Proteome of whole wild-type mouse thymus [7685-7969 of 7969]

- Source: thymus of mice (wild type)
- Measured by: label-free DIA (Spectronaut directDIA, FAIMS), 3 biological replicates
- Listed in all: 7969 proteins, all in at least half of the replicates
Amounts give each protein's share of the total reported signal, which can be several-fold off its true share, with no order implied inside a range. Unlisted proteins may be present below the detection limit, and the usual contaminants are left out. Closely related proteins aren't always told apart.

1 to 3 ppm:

| symbol | accession |
| --- | --- |
| Adam9 | Q61072 |
| Alkbh4 | Q9D8F1 |
| Apba2 | P98084 |
| Armc5 | Q5EBP3 |
| B3galt4 | Q9Z0F0 |
| Btk | P35991 |
| Ccdc85b | Q6PDY0 |
| Cdh2 | P15116 |
| Cdkn2d | Q60773 |
| Cep83 | Q9D5R3 |
| Cflar | O35732 |
| Cpne8 | Q9DC53 |
| Cul9 | Q80TT8 |
| Dpp6 | Q9Z218 |
| Dtx3 | Q80V91 |
| Dusp14 | Q9JLY7 |
| Enkd1 | Q7TSV9 |
| Galnt3 | P70419 |
| Gan | Q8CA72 |
| Gid4 | Q9CPY6 |
| Gna14 | P30677 |
| Gnao1 | P18872 |
| Gpatch2 | Q7TQC7 |
| Heg1 | E9Q7X6 |
| Hs6st1 | Q9QYK5 |
| Hycc2 | Q8C729 |
| Ids | Q08890 |
| Il10rb | Q61190 |
| Il27ra | O70394 |
| Inpp5e | Q9JII1 |
| Jrkl | B2RRL2 |
| Kctd12b | Q8C7J6 |
| Knl1 | Q66JQ7 |
| Krcc1 | Q99JT5 |
| Lmtk2 | Q3TYD6 |
| Mcc | G3UW40 |
| Mterf4 | Q8BVN4 |
| Net1 | Q9Z206 |
| Npat | Q8BMA5 |
| Pir | Q9D711 |
| Polrmt | Q8BKF1 |
| Ptn | P63089 |
| Q8C3W1 | Q8C3W1 |
| Rab3a | P63011 |
| Rab3il1 | Q8VDV3 |
| Rad54l | P70270 |
| Ranbp6 | Q8BIV3 |
| Rbm20 | Q3UQS8 |
| Retreg1 | Q8VE91 |
| Ripk2 | P58801 |
| Rnd3 | P61588 |
| Rptn | P97347 |
| Rwdd2b | Q99M03 |
| Shank3 | Q4ACU6 |
| Sirt3 | Q8R104 |
| Slc1a3 | P56564 |
| Slx4ip | Q9D7Y9 |
| Snx13 | Q6PHS6 |
| Spdl1 | Q923A2 |
| Spred2 | Q924S7 |
| Strip2 | Q8C9H6 |
| Syt1 | P46096 |
| Trappc6a | Q78XR0 |
| Ttc32 | Q9DAC7 |
| Tysnd1 | Q9DBA6 |
| Ucp3 | P56501 |
| Usp33 | Q8R5K2 |
| Xpr1 | Q9Z0U0 |
| Zbtb17 | Q60821 |
| Zfp825 | A0A1Y7VK00 |
| Zfp954 | Q7TNU5 |
| Znf513 | Q6PD29 |
| Zzz3 | Q6KAQ7 |

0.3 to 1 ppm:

| gene name | accession |
| --- | --- |
| Abcc5 | Q9R1X5 |
| Abcc9 | P70170 |
| Abi3bp | A0A338P6S8 |
| Acan | Q61282 |
| Acss3 | Q14DH7 |
| Adcy7 | P51829 |
| Ahi1 | Q8K3E5 |
| Alg14 | Q9D081 |
| Anxa9 | Q9JHQ0 |
| Ap1ar | E9PYF7 |
| Apbb1 | Q9QXJ1 |
| Apbb2 | Q9DBR4 |
| Arhgap31 | A6X8Z5 |
| Arhgap44 | Q5SSM3 |
| Arhgef37 | A1IGU4 |
| Arid5a | Q3U108 |
| Atl1 | Q8BH66 |
| Atrip | Q8BMG1 |
| Atxn1 | P54254 |
| Bbs7 | Q8K2G4 |
| Bdp1 | Q571C7 |
| Bpifa1 | P97361 |
| Ccdc69 | Q3TCJ8 |
| Ccndbp1 | Q3TVC7 |
| Cdc7 | Q9Z0H0 |
| Cdk5rap1 | Q8BTW8 |
| Cep290 | Q6A078 |
| Cfhr4 | E9Q8B5 |
| Clca3a2 | Q9EQR4 |
| Cma1 | P21844 |
| Cnksr1 | A2A9K7 |
| Cnn1 | Q08091 |
| Coa6 | Q8BGD8 |
| Colec12 | Q8K4Q8 |
| Cpm | Q80V42 |
| Cptp | Q8BS40 |
| Crybb3 | Q9JJU9 |
| Cyp27a1 | Q9DBG1 |
| Cyp4f3 | Q99N16 |
| Dcx | O88809 |
| Dedd | Q9Z1L3 |
| Dennd5a | Q6PAL8 |
| Dnaaf2 | Q8BPI1 |
| Dnaaf9 | Q7TT23 |
| Dnajb14 | Q149L6 |
| Dock6 | Q8VDR9 |
| Dok3 | Q9QZK7 |
| Dus2 | Q9D7B1 |
| Dync2i1 | Q8C761 |
| Dyrk1b | Q9Z188 |
| E2f3 | O35261 |
| Eif2ak4 | Q9QZ05 |
| Epb41l1 | Q9Z2H5 |
| Ephb2 | P54763 |
| Eps8l1 | Q8R5F8 |
| Erg | P81270 |
| Evpl | Q9D952 |
| Ext1 | P97464 |
| Eya2 | O08575 |
| Fam120b | Q6RI63 |
| Fam8a1 | Q3URQ4 |
| Fbxl17 | Q9QZN1 |
| Fbxo9 | Q8BK06 |
| Fchsd1 | Q6PFY1 |
| Fgd6 | Q69ZL1 |
| Fhip1b | Q3U2I3 |
| Fkbp7 | O54998 |
| Flywch1 | Q8CI03 |
| Foxo3 | Q9WVH4 |
| G2e3 | Q5RJY2 |
| Gamt | O35969 |
| Garre1 | Q8C5X1 |
| Ghdc | Q99J23 |
| Gnat3 | Q3V3I2 |
| Gnptab | Q69ZN6 |
| Gpat4 | Q8K2C8 |
| Gprasp1 | Q5U4C1 |
| Gpt | Q8QZR5 |
| Gtdc1 | Q8BW56 |
| H2-M2 | Q6W9L1 |
| H2-Ob | O35424 |
| Hbq1b | Q3U0A6 |
| Hes1 | P35428 |
| Hif1an | Q8BLR9 |
| Hyls1 | Q9CXX0 |
| Ifnar2 | O35664 |
| Igfbp7 | Q61581 |
| Il18 | P70380 |
| Irak3 | Q8K4B2 |
| Itpkc | Q7TS72 |
| Kansl2 | Q8BQR4 |
| Klhl20 | Q8VCK5 |
| Kmt2e | Q3UG20 |
| Kmt5a | Q2YDW7 |
| Lpo | Q5SW46 |
| Lrch2 | Q3UMG5 |
| Lrp6 | O88572 |
| Marcksl1 | P28667 |
| Mastl | Q8C0P0 |
| Matn2 | O08746 |
| Med26 | Q7TN02 |
| Metap1d | Q9CPW9 |
| Miga1 | Q4QQM5 |
| Mlx | O08609 |
| Mlxip | Q2VPU4 |
| Mpnd | Q3TV65 |
| Mpzl2 | O70255 |
| Msantd4 | Q91YU3 |
| Mtcl2 | E1U8D0 |
| Nav1 | Q8CH77 |
| Ncam1 | P13595 |
| Nectin2 | P32507 |
| Neurl4 | Q5NCX5 |
| Nos3 | P70313 |
| Notch3 | Q61982 |
| Nudt12 | Q9DCN1 |
| Nudt13 | Q8JZU0 |
| Ogfod2 | Q9CQ04 |
| Ogfrl1 | Q8VE52 |
| Osbpl5 | Q9ER64 |
| Otud3 | B1AZ99 |
| Oxnad1 | Q8VE38 |
| P4ha2 | Q60716 |
| Patj | Q63ZW7 |
| Pde1c | Q64338 |
| Pdgfra | P26618 |
| Phc1 | Q64028 |
| Phf19 | Q9CXG9 |
| Pigg | D3Z3Y1 |
| Pigq | Q9QYT7 |
| Pirb | P97484 |
| Pja1 | O55176 |
| Pkp2 | Q9CQ73 |
| Plxna2 | P70207 |
| Pnkd | Q69ZP3 |
| Podxl | Q9R0M4 |
| Polr3gl | Q8R0C0 |
| Ppm1e | Q80TL0 |
| Pramel12 | Q8CE24 |
| Prkab2 | Q6PAM0 |
| Qser1 | A0A338P6K9 |
| Rab40c | Q8VHQ4 |
| Rassf4 | Q8CB96 |
| Raver2 | Q7TPD6 |
| Rcor3 | Q6PGA0 |
| Recql4 | Q75NR7 |
| Repin1 | Q5U4E2 |
| Rmdn2 | Q8BSE0 |
| Rmi1 | Q9D4G9 |
| Rnf10 | Q3UIW5 |
| Rnf149 | Q3U2C5 |
| Robo1 | O89026 |
| Rps6kc1 | Q8BLK9 |
| Rtkn2 | Q14B46 |
| Rttn | Q8R4Y8 |
| Sac3d1 | A6H687 |
| Scn7a | B1AYL1 |
| Sdccag8 | Q80UF4 |
| Sh3rf1 | Q69ZI1 |
| Sik2 | Q8CFH6 |
| Slc25a30 | Q9CR58 |
| Slc35f6 | Q8VE96 |
| Slc39a6 | Q8C145 |
| Slc67a1 | Q78KK3 |
| Slfn2 | Q9Z0I6 |
| Slx4 | Q6P1D7 |
| Snapc3 | Q9D2C9 |
| Spata2 | Q8K004 |
| Spon1 | Q8VCC9 |
| Spop | Q6ZWS8 |
| St3gal1 | P54751 |
| Stard4 | Q99JV5 |
| Sufu | Q9Z0P7 |
| Szt2 | A2A9C3 |
| Tasor2 | Q5DTT3 |
| Tbc1d31 | Q6NXY1 |
| Tchp | Q3TVW5 |
| Tdh | Q8K3F7 |
| Tecpr2 | Q3UH45 |
| Thbd | P15306 |
| Tm7sf3 | Q9CRG1 |
| Tnfaip2 | Q61333 |
| Tnfsf11 | O35235 |
| Tprn | A2AI08 |
| Traf4 | Q61382 |
| Ttc17 | E9PVB5 |
| Ttc19 | Q8CC21 |
| Ttc28 | Q80XJ3 |
| Ttyh3 | Q6P5F7 |
| Tuft1 | O08970 |
| Unkl | Q5FWH2 |
| Usp45 | Q8K387 |
| Vangl1 | Q80Z96 |
| Vnn1 | Q9Z0K8 |
| Wdr19 | Q3UGF1 |
| Xpnpep2 | B1AVD1 |
| Ybx2 | Q9Z2C8 |
| Zbtb40 | Q6PCS8 |
| Zfp280b | Q505F4 |
| Zmym5 | Q3U2E2 |
| Znf260 | Q62513 |
| Zranb3 | Q6NZP1 |

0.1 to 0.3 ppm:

| gene name | accession |
| --- | --- |
| Atmin | Q6P9S1 |
| Cep72 | Q9D3R3 |
| Enpp3 | Q6DYE8 |
| Ephb6 | O08644 |
| Fam118a | Q91YN1 |
| Loxl4 | Q924C6 |
| Lrrc75a | Q7TSF4 |
| Ppm1m | Q8BU27 |
| Tnfrsf8 | Q60846 |
| Zscan2 | Q07230 |